**CACYBP – Calcyclin-binding protein, Macaca mulatta [F7FP94]**

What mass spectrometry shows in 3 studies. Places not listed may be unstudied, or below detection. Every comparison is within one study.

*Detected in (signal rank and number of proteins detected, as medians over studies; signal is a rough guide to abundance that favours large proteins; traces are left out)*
• thymus; rank 620 of 6800 (1 study)
• hypothalamus; rank 630 of 6100 (1 study)
• hippocampus; rank 700 of 5800 (1 study)
• aortic arch; rank 670 of 4800 (1 study)
• supramarginal gyrus; rank 770 of 6200 (1 study)
• spleen; rank 790 of 6400 (1 study)
• superior temporal gyrus; rank 770 of 6000 (1 study)
• stomach; rank 860 of 6600 (1 study)
• cecum; rank 870 of 6500 (1 study)
• pituitary gland; rank 980 of 7200 (1 study)
• lung; rank 940 of 6200 (1 study)
• fallopian tube; rank 990 of 6400 (1 study)
• frontal pole; rank 970 of 6000 (1 study)
• ovary; rank 830 of 4400 (1 study)
• ileocecum; rank 920 of 5300 (1 study)
• skin of back; rank 1000 of 5300 (1 study)
• carotid artery; rank 940 of 4500 (1 study)
• dorsolateral prefrontal cortex; rank 500 of 1100 (1 study)
• duodenum; rank 1200 of 5900 (1 study)
• adrenal gland; rank 1300 of 7100 (1 study)
• uterus; rank 1100 of 4800 (1 study)
• thyroid gland; rank 1200 of 5000 (1 study)
• skeletal muscle; rank 820 of 2000 (1 study)
• kidney; rank 1400 of 5900 (1 study)
• seminal plasma; rank 750 of 1600 (1 study)
• femoral artery; rank 1100 of 3500 (1 study)
• primary visual cortex; rank 680 of 1200 (1 study)
• entorhinal cortex; rank 780 of 1300 (1 study)
• femoral vein; rank 1300 of 3300 (1 study)
• heart; rank 1400 of 3300 (1 study)
• liver; rank 2100 of 4900 (1 study)
• facial skin; rank 1700 of 3400 (1 study)
• pancreas; rank 2400 of 5300 (1 study)